# Arabidopsis thaliana NOL – Chlorophyll(ide) b reductase NOL, chloroplastic

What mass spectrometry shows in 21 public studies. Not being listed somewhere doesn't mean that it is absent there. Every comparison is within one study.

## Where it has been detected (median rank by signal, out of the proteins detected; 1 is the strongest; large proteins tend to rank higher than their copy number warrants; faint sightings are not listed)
seed  no. 1900 of 7800 (1 study)
dry seed  no. 1500 of 2800 (1 study)
shoot  no. 2600 of 5200 (2 studies, 1400 to 3800)
whole plant  no. 2700 of 4600 (3 studies, 2100 to 6200)
seedling  no. 2800 of 4800 (6 studies, 1800 to 4300)

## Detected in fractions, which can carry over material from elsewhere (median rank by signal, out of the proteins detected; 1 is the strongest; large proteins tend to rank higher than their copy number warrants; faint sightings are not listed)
shoot, thylakoids  no. 420 of 2600 (1 study)
leaf, chloroplasts  no. 320 of 1400 (1 study)
chloroplasts  no. 1000 of 3700 (1 study)

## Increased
whole seedlings of Arabidopsis thaliana Col-0 grown 3 days in the dark | 24 h white light vs 0 h (etiolated) | 2.1x (n=3)
whole seedlings of Arabidopsis thaliana Col-0 grown 3 days in the dark | 72 h white light vs 0 h (etiolated) | 3.9x (n=3)

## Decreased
leaves of 28-day-old Arabidopsis thaliana plants | pNHP1 line vs wild type | 2.1x (n=3)
leaves of 28-day-old Arabidopsis thaliana plants | pNHP2 line vs wild type | 1.7x (n=3)

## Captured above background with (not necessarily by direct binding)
GFP-trap pull-downs from rosette leaves of Arabidopsis thaliana 6 h after Pf0-1 avrRps4 infiltration | SAG101-YFP pull-down vs YFP alone | 2.2x (n=4)
anti-GFP pull-downs from leaves of adult Arabidopsis thaliana plants inoculated with Pseudomonas syringae pv. tomato DC3000 hrcC- | YFP-RH3 pull-down vs untransformed control, Pst DC3000 hrcC- inoculated | quantified only in RH3 hrcC- (n=3)
anti-GFP pull-downs from leaves of adult Arabidopsis thaliana plants inoculated with Pseudomonas syringae pv. tomato DC3000 (HopZ1a) | YFP-RH3 pull-down vs untransformed control, Pst DC3000 (HopZ1a) inoculated | quantified only in RH3 HopZ1a (n=3)
mRACE affinity purifications from seedlings of Arabidopsis thaliana | mRACE pull-down of MTF-labelled mitochondria vs wild-type negative control, seedlings | 3.7x (n=4)